Heterogeneous nuclear ribonucleoprotein L-like (I79_013997) in Cricetulus griseus

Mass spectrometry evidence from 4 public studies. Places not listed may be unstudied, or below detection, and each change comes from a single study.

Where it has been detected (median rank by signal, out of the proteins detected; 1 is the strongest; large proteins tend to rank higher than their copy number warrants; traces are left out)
- CHO-K1GS cells; #1000 of 4700 (1 study)
- CHO-K1 cells; #1200 of 4400 (3 studies, 1000 to 1600)

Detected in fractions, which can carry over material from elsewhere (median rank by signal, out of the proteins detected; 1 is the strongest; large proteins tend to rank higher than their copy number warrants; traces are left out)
- CHO cells, subcellular fractions pooled; #1300 of 4600 (1 study)